# Lysine acetylation sites in HDAC3-knockout human HAP1 cells expressing catalytically inactive HDAC3 (rows 1–254 of 3307)

Human HAP1 cells lacking endogenous HDAC3 and expressing a catalytically inactive HDAC3 transgene from the AAVS1 locus were compared with wild-type cells. HDAC3 is the deacetylase of the NCoR/SMRT corepressor complex, and its loss in these cells causes DNA damage and apoptosis. Acetyl-lysine peptides were enriched by immunoaffinity.

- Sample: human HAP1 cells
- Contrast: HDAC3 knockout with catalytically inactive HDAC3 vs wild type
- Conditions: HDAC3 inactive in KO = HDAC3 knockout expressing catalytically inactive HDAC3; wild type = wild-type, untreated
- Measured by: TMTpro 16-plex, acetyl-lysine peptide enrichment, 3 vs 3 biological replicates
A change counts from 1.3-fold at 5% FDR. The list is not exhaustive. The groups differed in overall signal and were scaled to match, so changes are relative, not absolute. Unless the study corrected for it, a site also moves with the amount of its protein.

Of 19764 acetylation sites compared, 1675 were higher and 1632 lower in “HDAC3 inactive in KO” than in “wild type”.

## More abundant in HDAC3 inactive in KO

| Gene | Residue | Accession | Protein name | Fold | q |
| --- | --- | --- | --- | --- | --- |
| LIN28A | K150 | Q9H9Z2 | Protein lin-28 homolog A | 11x | 0.007 |
| KRT8 | K8 | P05787 | Keratin, type II cytoskeletal 8 | 9.8x | 0.0002 |
| NCOR2 | K567 | Q9Y618 | Nuclear receptor corepressor 2 | 9.2x | 0.003 |
| KRT8 | K101 | P05787 | Keratin, type II cytoskeletal 8 | 8.8x | 0.0001 |
| FIGNL2 | K323 | A6NMB9 | Fidgetin-like protein 2 | 8.1x | 0.0002 |
| KRT8 | K122 | P05787 | Keratin, type II cytoskeletal 8 | 7.9x | 0.0002 |
| KRT8 | K108 | P05787 | Keratin, type II cytoskeletal 8 | 7.9x | 0.0001 |
| SNCG | K58 | O76070 | Gamma-synuclein | 7.6x | 0.004 |
| KRT8 | K11 | P05787 | Keratin, type II cytoskeletal 8 | 7.2x | 0.0001 |
| KRT8 | K130 | P05787 | Keratin, type II cytoskeletal 8 | 6.8x | 0.0001 |
| RBM20 | K434 | Q5T481 | RNA-binding protein 20 | 6.6x | 0.001 |
| ERVK-6 | K464 | Q7LDI9 | Endogenous retrovirus group K member 6 Gag polyprotein | 6x | 0.0006 |
| KRT8 | K92 | P05787 | Keratin, type II cytoskeletal 8 | 5.3x | 0.01 |
| RBPJ | K21 | Q06330 | Recombining binding protein suppressor of hairless | 5.3x | 0.002 |
| ERVK-6 | K429 | Q7LDI9 | Endogenous retrovirus group K member 6 Gag polyprotein | 5.2x | 0.001 |
| NCOR1 | K1412 | O75376 | Nuclear receptor corepressor 1 | 5.2x | 0.0006 |
| CCN2 | K282 | P29279 | CCN family member 2 | 5.1x | 0.001 |
| ERVK-6 | K556 | Q7LDI9 | Endogenous retrovirus group K member 6 Gag polyprotein | 4.9x | 0.005 |
| HOXC6 | K221 | P09630 | Homeobox protein Hox-C6 | 4.7x | 0.005 |
| TRIM71 | K385 | Q2Q1W2 | E3 ubiquitin-protein ligase TRIM71 | 4.6x | 0.001 |
| TPM2 | K48 | P07951 | Tropomyosin beta chain | 4.5x | 0.0008 |
| CRABP2 | K83 | P29373 | Cellular retinoic acid-binding protein 2 | 4.5x | 0.005 |
| CCND1 | K95 | P24385 | G1/S-specific cyclin-D1 | 4.3x | 0.002 |
| RREB1 | K189 | Q92766 | Ras-responsive element-binding protein 1 | 4.1x | 0.009 |
| BCL9L | K275 | Q86UU0 | B-cell CLL/lymphoma 9-like protein | 4.1x | 0.0005 |
| NRIP1 | K491 | P48552 | Nuclear receptor-interacting protein 1 | 3.8x | 0.002 |
| JMJD1C | K1297 | Q15652 | Probable JmjC domain-containing histone demethylation protein 2C | 3.7x | 0.005 |
| KRT8 | K325 | P05787 | Keratin, type II cytoskeletal 8 | 3.7x | 0.004 |
| SKI | K652 | P12755 | Ski oncogene | 3.6x | 0.0004 |
| NES | K259 | P48681 | Nestin | 3.5x | 0.001 |
| NES | K120 | P48681 | Nestin | 3.4x | 0.0008 |
| IGF1R | K709 | P08069 | Insulin-like growth factor 1 receptor | 3.4x | 0.006 |
| EIF5A | K47 | P63241 | Eukaryotic translation initiation factor 5A-1 | 3.3x | 0.001 |
| NES | K74 | P48681 | Nestin | 3.3x | 0.001 |
| NCOR1 | K852 | O75376 | Nuclear receptor corepressor 1 | 3.3x | 0.001 |
| CRABP2 | K87 | P29373 | Cellular retinoic acid-binding protein 2 | 3.2x | 0.005 |
| HIC2 | K512 | Q96JB3 | Hypermethylated in cancer 2 protein | 3.2x | 0.003 |
| SERPINH1 | K213 | P50454 | Serpin H1 | 3.2x | 0.004 |
| NCOR2 | K1273 | Q9Y618 | Nuclear receptor corepressor 2 | 3.1x | 0.0008 |
| NES | K808 | P48681 | Nestin | 3.1x | 0.001 |
| TRIM71 | K88 | Q2Q1W2 | E3 ubiquitin-protein ligase TRIM71 | 3x | 0.02 |
| SERPINH1 | K283 | P50454 | Serpin H1 | 3x | 0.0008 |
| SERPINH1 | K35 | P50454 | Serpin H1 | 3x | 0.001 |
| ARID3B | K120 | Q8IVW6 | AT-rich interactive domain-containing protein 3B | 3x | 0.003 |
| MACROH2A2 | K304 | Q9P0M6 | Core histone macro-H2A.2 | 3x | 0.003 |
| NCOR1 | K1945 | O75376 | Nuclear receptor corepressor 1 | 3x | 0.009 |
| TMSB4X | K26 | P62328 | Thymosin beta-4 | 3x | 0.001 |
| MB21D2 | K299 | Q8IYB1 | Nucleotidyltransferase MB21D2 | 3x | 0.001 |
| SERPINH1 | K151 | P50454 | Serpin H1 | 3x | 0.0008 |
| NPM1 | K267 | P06748 | Nucleophosmin | 3x | 0.004 |
| TRIM71 | K634 | Q2Q1W2 | E3 ubiquitin-protein ligase TRIM71 | 3x | 0.002 |
| VIM | K282 | P08670 | Vimentin | 3x | 0.01 |
| CRABP2 | K99 | P29373 | Cellular retinoic acid-binding protein 2 | 2.9x | 0.005 |
| SERPINH1 | K291 | P50454 | Serpin H1 | 2.9x | 0.001 |
| TP53BP1 | K1667 | Q12888 | TP53-binding protein 1 | 2.9x | 0.02 |
| H2BC3 | K21 | P33778 | Histone H2B type 1-B | 2.9x | 0.01 |
| SERPINH1 | K250 | P50454 | Serpin H1 | 2.9x | 0.001 |
| NES | K591 | P48681 | Nestin | 2.8x | 0.002 |
| JMJD1C | K552 | Q15652 | Probable JmjC domain-containing histone demethylation protein 2C | 2.8x | 0.006 |
| PCDH19 | K1141 | Q8TAB3 | Protocadherin-19 | 2.8x | 0.005 |
| IGF1R | K696 | P08069 | Insulin-like growth factor 1 receptor | 2.8x | 0.006 |
| TMSB4X | K4 | P62328 | Thymosin beta-4 | 2.8x | 0.002 |
| PHIP | K1399 | Q8WWQ0 | PH-interacting protein | 2.8x | 0.002 |
| INA | K290 | Q16352 | Alpha-internexin | 2.8x | 0.002 |
| NFE2L1 | K205 | Q14494 | Endoplasmic reticulum membrane sensor NFE2L1 | 2.7x | 0.004 |
| ARID3B | K126 | Q8IVW6 | AT-rich interactive domain-containing protein 3B | 2.7x | 0.001 |
| MN1 | K801 | Q10571 | Transcriptional activator MN1 | 2.7x | 0.001 |
| ARID3B | K113 | Q8IVW6 | AT-rich interactive domain-containing protein 3B | 2.7x | 0.005 |
| FMNL2 | K470 | Q96PY5 | Formin-like protein 2 | 2.7x | 0.006 |
| TBL1XR1 | K102 | Q9BZK7 | F-box-like/WD repeat-containing protein TBL1XR1 | 2.6x | 0.004 |
| SERPINH1 | K332 | P50454 | Serpin H1 | 2.6x | 0.002 |
| NPM1 | K229 | P06748 | Nucleophosmin | 2.6x | 0.004 |
| AKAP8L | K344 | Q9ULX6 | A-kinase anchor protein 8-like | 2.6x | 0.01 |
| HMGA2 | K26 | P52926 | High mobility group protein HMGI-C | 2.6x | 0.008 |
| VPS18 | K891 | Q9P253 | Vacuolar protein sorting-associated protein 18 homolog | 2.6x | 0.008 |
| IGF2BP1 | K66 | Q9NZI8 | Insulin-like growth factor 2 mRNA-binding protein 1 | 2.6x | 0.004 |
| ERVK-24 | K429 | P63145 | Endogenous retrovirus group K member 24 Gag polyprotein | 2.6x | 0.01 |
| ANKRD11 | K1640 | Q6UB99 | Ankyrin repeat domain-containing protein 11 | 2.6x | 0.009 |
| SERPINH1 | K319 | P50454 | Serpin H1 | 2.5x | 0.003 |
| HMGA2 | K90 | P52926 | High mobility group protein HMGI-C | 2.5x | 0.004 |
| RENBP | K126 | P51606 | N-acylglucosamine 2-epimerase | 2.5x | 0.007 |
| SERPINH1 | K380 | P50454 | Serpin H1 | 2.5x | 0.002 |
| KRT18 | K214 | P05783 | Keratin, type I cytoskeletal 18 | 2.5x | 0.005 |
| ZMYM2 | K1275 | Q9UBW7 | Zinc finger MYM-type protein 2 | 2.5x | 0.002 |
| NPM1 | K141 | P06748 | Nucleophosmin | 2.5x | 0.006 |
| ZNF724 | K609 | A8MTY0 | Zinc finger protein 724 | 2.5x | 0.02 |
| NPM1 | K157 | P06748 | Nucleophosmin | 2.5x | 0.003 |
| SERPINH1 | K217 | P50454 | Serpin H1 | 2.5x | 0.002 |
| SMARCC1 | K750 | Q92922 | SWI/SNF complex subunit SMARCC1 | 2.5x | 0.01 |
| ANLN | K644 | Q9NQW6 | Anillin | 2.5x | 0.008 |
| ANXA1 | K239 | P04083 | Annexin A1 | 2.5x | 0.004 |
| NPM1 | K24 | P06748 | Nucleophosmin | 2.5x | 0.003 |
| CTNNA1 | K193 | P35221 | Catenin alpha-1 | 2.5x | 0.007 |
| NPM1 | K206 | P06748 | Nucleophosmin | 2.4x | 0.007 |
| ARID3B | K306 | Q8IVW6 | AT-rich interactive domain-containing protein 3B | 2.4x | 0.002 |
| MAFF | K9 | Q9ULX9 | Transcription factor MafF | 2.4x | 0.01 |
| LPP | K327 | Q93052 | Lipoma-preferred partner | 2.4x | 0.007 |
| NIPBL | K639 | Q6KC79 | Nipped-B-like protein | 2.4x | 0.007 |
| ARID3B | K436 | Q8IVW6 | AT-rich interactive domain-containing protein 3B | 2.4x | 0.007 |
| SERPINH1 | K160 | P50454 | Serpin H1 | 2.4x | 0.003 |
| SERPINH1 | K252 | P50454 | Serpin H1 | 2.4x | 0.003 |
| ICE1 | K869 | Q9Y2F5 | Little elongation complex subunit 1 | 2.4x | 0.03 |
| S100A11 | K103 | P31949 | Protein S100-A11 | 2.4x | 0.003 |
| BRD4 | K329 | O60885 | Bromodomain-containing protein 4 | 2.3x | 0.01 |
| EOMES | K641 | O95936 | Eomesodermin homolog | 2.3x | 0.005 |
| ANXA1 | K281 | P04083 | Annexin A1 | 2.3x | 0.007 |
| SERPINH1 | K296 | P50454 | Serpin H1 | 2.3x | 0.002 |
| PHACTR2 | K319 | O75167 | Phosphatase and actin regulator 2 | 2.3x | 0.02 |
| VIM | K445 | P08670 | Vimentin | 2.3x | 0.007 |
| ZNF516 | K907 | Q92618 | Zinc finger protein 516 | 2.3x | 0.008 |
| CSRP1 | K112 | P21291 | Cysteine and glycine-rich protein 1 | 2.3x | 0.005 |
| BCL9L | K43 | Q86UU0 | BCL9 like | 2.3x | 0.003 |
| NPM1 | K27 | P06748 | Nucleophosmin | 2.3x | 0.004 |
| TLE4 | K281 | Q04727 | Transducin-like enhancer protein 4 | 2.3x | 0.006 |
| MACF1 | K1737 | Q9UPN3-2 | Microtubule-actin cross-linking factor 1, isoforms 1/2/3/4/5 | 2.3x | 0.007 |
| NES | K742 | P48681 | Nestin | 2.3x | 0.007 |
| RRBP1 | K548 | Q9P2E9 | Ribosome-binding protein 1 | 2.3x | 0.007 |
| RBPMS | K6 | Q93062 | RNA-binding protein with multiple splicing | 2.3x | 0.007 |
| VIM | K334 | P08670 | Vimentin | 2.2x | 0.004 |
| ARGLU1 | K258 | Q9NWB6 | Arginine and glutamate-rich protein 1 | 2.2x | 0.008 |
| PPHLN1 | K235 | Q8NEY8 | Periphilin-1 | 2.2x | 0.005 |
| ARID3B | K268 | Q8IVW6 | AT-rich interactive domain-containing protein 3B | 2.2x | 0.003 |
| SMARCC1 | K814 | Q92922 | SWI/SNF complex subunit SMARCC1 | 2.2x | 0.02 |
| AKAP8L | K349 | Q9ULX6 | A-kinase anchor protein 8-like | 2.2x | 0.02 |
| ICE1 | K503 | Q9Y2F5 | Little elongation complex subunit 1 | 2.2x | 0.02 |
| HMGA2 | K74 | P52926 | High mobility group protein HMGI-C | 2.2x | 0.007 |
| MDC1 | K1025 | Q14676 | Mediator of DNA damage checkpoint protein 1 | 2.2x | 0.01 |

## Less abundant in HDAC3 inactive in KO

| Gene name | Residue | Accession | Protein | Fold | q |
| --- | --- | --- | --- | --- | --- |
| SMAP1 | K12 | Q8IYB5 | Stromal membrane-associated protein 1 | 6.1x | 0.003 |
| MT1X | K25 | P80297 | Metallothionein-1X | 4.4x | 0.0004 |
| MT1X | K43 | P80297 | Metallothionein-1X | 3.8x | 0.0004 |
| MT1E | K43 | P04732 | Metallothionein-1E | 3.7x | 0.001 |
| NAV3 | K482 | Q8IVL0 | Neuron navigator 3 | 3.4x | 0.0006 |
| STMN1 | K80 | P16949 | Stathmin | 3.4x | 0.002 |
| MT1F | K43 | P04733 | Metallothionein-1F | 3.1x | 0.006 |
| H4C1 | K17 | P62805 | Histone H4 | 3x | 0.01 |
| MIF | K78 | P14174 | Macrophage migration inhibitory factor | 2.8x | 0.006 |
| VPS37C | K85 | A5D8V6 | Vacuolar protein sorting-associated protein 37C | 2.8x | 0.003 |
| SF1 | K281 | Q15637 | Splicing factor 1 | 2.7x | 0.005 |
| LANCL1 | K128 | O43813 | Glutathione S-transferase LANCL1 | 2.7x | 0.009 |
| CAT | K233 | P04040 | Catalase | 2.7x | 0.001 |
| HSPA4L | K564 | O95757 | Heat shock 70 kDa protein 4L | 2.7x | 0.002 |
| TRPS1 | K331 | Q9UHF7 | Zinc finger transcription factor Trps1 | 2.7x | 0.005 |
| STMN1 | K53 | P16949 | Stathmin | 2.6x | 0.001 |
| CRYM | K286 | Q14894 | Ketimine reductase mu-crystallin | 2.6x | 0.008 |
| ITM2A | K46 | O43736 | Integral membrane protein 2A | 2.6x | 0.007 |
| VPS28 | K119 | Q9UK41 | Vacuolar protein sorting-associated protein 28 homolog | 2.6x | 0.005 |
| SMAP1 | K192 | Q8IYB5 | Stromal membrane-associated protein 1 | 2.6x | 0.005 |
| FOXP1 | K442 | Q9H334 | Forkhead box protein P1 | 2.6x | 0.007 |
| FOXA1 | K270 | P55317 | Hepatocyte nuclear factor 3-alpha | 2.6x | 0.003 |
| STMN1 | K52 | P16949 | Stathmin | 2.5x | 0.004 |
| MT1E | K56 | P04732 | Metallothionein-1E | 2.5x | 0.001 |
| SERPINB6 | K98 | P35237 | Serpin B6 | 2.5x | 0.005 |
| BCL11B | K686 | Q9C0K0 | B-cell lymphoma/leukemia 11B | 2.5x | 0.006 |
| FOXA1 | K160 | P55317 | Hepatocyte nuclear factor 3-alpha | 2.5x | 0.003 |
| TRIM22 | K102 | Q8IYM9 | E3 ubiquitin-protein ligase TRIM22 | 2.5x | 0.003 |
| CCNL1 | K314 | Q9UK58 | Cyclin-L1 | 2.4x | 0.01 |
| HMGN5 | K166 | P82970 | High mobility group nucleosome-binding domain-containing protein 5 | 2.4x | 0.009 |
| APRT | K51 | P07741 | Adenine phosphoribosyltransferase | 2.4x | 0.008 |
| LRRC40 | K17 | Q9H9A6 | Leucine-rich repeat-containing protein 40 | 2.4x | 0.002 |
| RUNX1 | K24 | Q01196 | Runt-related transcription factor 1 | 2.4x | 0.008 |
| EIF2A | K115 | Q9BY44 | Eukaryotic translation initiation factor 2A | 2.4x | 0.004 |
| UBQLN2 | K58 | Q9UHD9 | Ubiquilin-2 | 2.4x | 0.008 |
| TCEAL3 | K47 | Q969E4 | Transcription elongation factor A protein-like 3 | 2.3x | 0.007 |
| STMN1 | K104 | P16949 | Stathmin | 2.3x | 0.003 |
| CMBL | K193 | Q96DG6 | Carboxymethylenebutenolidase homolog | 2.3x | 0.005 |
| LTA4H | K337 | P09960 | Leukotriene A-4 hydrolase | 2.3x | 0.002 |
| NF1 | K1745 | P21359 | Neurofibromin | 2.3x | 0.007 |
| PBK | K155 | Q96KB5 | Lymphokine-activated killer T-cell-originated protein kinase | 2.3x | 0.003 |
| STMN1 | K100 | P16949 | Stathmin | 2.3x | 0.004 |
| BDH1 | K280 | Q02338 | D-beta-hydroxybutyrate dehydrogenase, mitochondrial | 2.3x | 0.007 |
| TPD52 | K120 | P55327 | Tumor protein D52 | 2.3x | 0.007 |
| CAT | K105 | P04040 | Catalase | 2.3x | 0.002 |
| ITM2A | K243 | O43736 | Integral membrane protein 2A | 2.3x | 0.02 |
| SF1 | K293 | Q15637 | Splicing factor 1 | 2.3x | 0.006 |
| NFIA | K276 | Q12857 | Nuclear factor 1 | 2.2x | 0.01 |
| CMBL | K118 | Q96DG6 | Carboxymethylenebutenolidase homolog | 2.2x | 0.004 |
| CAPZA1 | K273 | P52907 | F-actin-capping protein subunit alpha-1 | 2.2x | 0.004 |
| TCEAL2 | K52 | Q9H3H9 | Transcription elongation factor A protein-like 2 | 2.2x | 0.009 |
| PTGER3 | K321 | P43115 | Prostaglandin E2 receptor EP3 subtype | 2.2x | 0.01 |
| PBK | K12 | Q96KB5 | Lymphokine-activated killer T-cell-originated protein kinase | 2.2x | 0.003 |
| RB1 | K63 | P06400 | Retinoblastoma-associated protein | 2.2x | 0.002 |
| UBQLN1 | K62 | Q9UMX0 | Ubiquilin-1 | 2.2x | 0.004 |
| UAP1 | K180 | Q16222 | UDP-N-acetylhexosamine pyrophosphorylase | 2.2x | 0.007 |
| TALDO1 | K245 | P37837 | Transaldolase | 2.2x | 0.008 |
| NUDT5 | K205 | Q9UKK9 | ADP-sugar pyrophosphatase | 2.2x | 0.008 |
| ASRGL1 | K155 | Q7L266 | Isoaspartyl peptidase/L-asparaginase | 2.2x | 0.008 |
| IMPDH2 | K450 | P12268 | Inosine-5'-monophosphate dehydrogenase 2 | 2.1x | 0.005 |
| STMN1 | K128 | P16949 | Stathmin | 2.1x | 0.004 |
| KIF5B | K753 | P33176 | Kinesin-1 heavy chain | 2.1x | 0.007 |
| TRIM22 | K143 | Q8IYM9 | E3 ubiquitin-protein ligase TRIM22 | 2.1x | 0.002 |
| HAGH | K244 | Q16775 | Hydroxyacylglutathione hydrolase, mitochondrial | 2.1x | 0.01 |
| ARHGDIA | K52 | P52565 | Rho GDP-dissociation inhibitor 1 | 2.1x | 0.007 |
| PITPNB | K65 | P48739 | Phosphatidylinositol transfer protein beta isoform | 2.1x | 0.01 |
| DAP | K37 | P51397 | Death-associated protein 1 | 2.1x | 0.007 |
| HMGN5 | K131 | P82970 | High mobility group nucleosome-binding domain-containing protein 5 | 2.1x | 0.02 |
| VPS28 | K122 | Q9UK41 | Vacuolar protein sorting-associated protein 28 homolog | 2.1x | 0.02 |
| UCHL1 | K105 | P09936 | Ubiquitin carboxyl-terminal hydrolase isozyme L1 | 2.1x | 0.01 |
| TRIP13 | K34 | Q15645 | Pachytene checkpoint protein 2 homolog | 2.1x | 0.007 |
| AGL | K1406 | P35573 | Glycogen debranching enzyme | 2.1x | 0.01 |
| HSPA4L | K68 | O95757 | Heat shock 70 kDa protein 4L | 2.1x | 0.02 |
| NME2 | K49 | P22392 | Nucleoside diphosphate kinase B | 2.1x | 0.006 |
| STMN1 | K70 | P16949 | Stathmin | 2.1x | 0.004 |
| PUDP | K40 | Q08623 | Pseudouridine-5'-phosphatase | 2.1x | 0.02 |
| NF1 | K200 | P21359 | Neurofibromin | 2.1x | 0.008 |
| CKMT1A | K78 | P12532 | Creatine kinase U-type, mitochondrial | 2.1x | 0.02 |
| HSPA1A | K71 | P0DMV8 | Heat shock 70 kDa protein 1A | 2.1x | 0.007 |
| BROX | K311 | Q5VW32 | BRO1 domain-containing protein BROX | 2.1x | 0.01 |
| KIF5B | K761 | P33176 | Kinesin-1 heavy chain | 2.1x | 0.007 |
| STAT3 | K348 | P40763 | Signal transducer and activator of transcription 3 | 2.1x | 0.01 |
| BCL11A | K384 | Q9H165 | BCL11 transcription factor A | 2.1x | 0.009 |
| SH3GL3 | K99 | Q99963 | Endophilin-A3 | 2.1x | 0.01 |
| PEBP1 | K47 | P30086 | Phosphatidylethanolamine-binding protein 1 | 2.1x | 0.01 |
| AGL | K707 | P35573 | Glycogen debranching enzyme | 2x | 0.005 |
| GSTA4 | K138 | O15217 | Glutathione S-transferase A4 | 2x | 0.02 |
| PSME1 | K83 | Q06323 | Proteasome activator complex subunit 1 | 2x | 0.004 |
| TPM3 | K77 | P06753 | Tropomyosin 3 | 2x | 0.006 |
| HSPA1A | K77 | P0DMV8 | Heat shock 70 kDa protein 1A | 2x | 0.005 |
| ABCE1 | K343 | P61221 | ATP-binding cassette sub-family E member 1 | 2x | 0.008 |
| HMGN5 | K192 | P82970 | High mobility group nucleosome-binding domain-containing protein 5 | 2x | 0.01 |
| HMBOX1 | K217 | Q6NT76 | Homeobox-containing protein 1 | 2x | 0.01 |
| LTA4H | K191 | P09960 | Leukotriene A-4 hydrolase | 2x | 0.007 |
| LTA4H | K573 | P09960 | Leukotriene A-4 hydrolase | 2x | 0.006 |
| NT5C | K112 | Q8TCD5 | 5'(3')-deoxyribonucleotidase, cytosolic type | 2x | 0.007 |
| FKBP4 | K250 | Q02790 | Peptidyl-prolyl cis-trans isomerase FKBP4 | 2x | 0.007 |
| FKBP4 | K441 | Q02790 | Peptidyl-prolyl cis-trans isomerase FKBP4 | 2x | 0.01 |
| SCP2 | K132 | P22307 | Sterol carrier protein 2 | 2x | 0.01 |
| RPS27A | K27 | P62979 | Ubiquitin-ribosomal protein eS31 fusion protein | 2x | 0.007 |
| CAT | K237 | P04040 | Catalase | 2x | 0.007 |
| YWHAQ | K74 | P27348 | 14-3-3 protein theta | 2x | 0.007 |
| MT2A | K56 | P02795 | Metallothionein-2 | 2x | 0.007 |
| SORD | K63 | Q00796 | Sorbitol dehydrogenase | 2x | 0.01 |
| DCTN2 | K217 | Q13561 | Dynactin subunit 2 | 2x | 0.01 |
| PFKM | K564 | P08237 | ATP-dependent 6-phosphofructokinase, muscle type | 2x | 0.01 |
| TUBGCP3 | K80 | Q96CW5 | Gamma-tubulin complex component 3 | 2x | 0.01 |
| AGL | K203 | P35573 | Glycogen debranching enzyme | 2x | 0.02 |
| TPD52 | K185 | P55327 | Tumor protein D52 | 2x | 0.009 |
| NFIB | K321 | O00712 | Nuclear factor 1 B-type | 2x | 0.007 |
| RPS27L | K16 | Q71UM5 | Ribosomal protein eS27-like | 2x | 0.008 |
| PGM2 | K491 | Q96G03 | Phosphopentomutase | 2x | 0.004 |
| EIF2A | K121 | Q9BY44 | Eukaryotic translation initiation factor 2A | 2x | 0.006 |
| PEBP1 | K150 | P30086 | Phosphatidylethanolamine-binding protein 1 | 2x | 0.01 |
| TMEM106B | K178 | Q9NUM4 | Transmembrane protein 106B | 2x | 0.01 |
| TPD52L2 | K78 | O43399 | Tumor protein D54 | 2x | 0.02 |
| PGK1 | K275 | P00558 | Phosphoglycerate kinase 1 | 2x | 0.005 |
| PDCD5 | K20 | O14737 | Programmed cell death protein 5 | 2x | 0.003 |
| PRDX2 | K29 | P32119 | Peroxiredoxin-2 | 2x | 0.009 |
| CKB | K313 | P12277 | Creatine kinase B-type | 2x | 0.008 |
| AKR1B1 | K240 | P15121 | Aldo-keto reductase family 1 member B1 | 2x | 0.02 |
| DNAJA2 | K226 | O60884 | DnaJ homolog subfamily A member 2 | 2x | 0.01 |
| MT1F | K56 | P04733 | Metallothionein-1F | 2x | 0.01 |
| CARMIL1 | K1184 | Q5VZK9 | F-actin-uncapping protein LRRC16A | 2x | 0.007 |
| RFX7 | K1059 | Q2KHR2 | DNA-binding protein RFX7 | 2x | 0.01 |
| NUDT3 | K18 | O95989 | Diphosphoinositol polyphosphate phosphohydrolase 1 | 2x | 0.02 |
| ARHGDIA | K43 | P52565 | Rho GDP-dissociation inhibitor 1 | 2x | 0.007 |

Many keratin 8 sites rise five- to tenfold together with NCOR1 and NCOR2 sites, while several metallothionein sites fall. The line was derived from an HDAC3 knockout clone and shares much of that clone's pattern.